## Sucrase-isomaltase (SI), Macaca mulatta [F7BNF1]

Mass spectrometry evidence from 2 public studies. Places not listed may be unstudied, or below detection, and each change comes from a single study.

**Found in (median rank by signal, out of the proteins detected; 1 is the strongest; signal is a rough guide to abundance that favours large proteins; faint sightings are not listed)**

cecum	#4300 of 6500 (1 study)

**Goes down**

albumin-depleted amniotic fluid from pregnant rhesus macaques; gestation day 110 vs day 85: 2.9× (n=7)
albumin-depleted amniotic fluid from pregnant rhesus macaques; gestation day 135 vs day 85: 2.5× (n=7)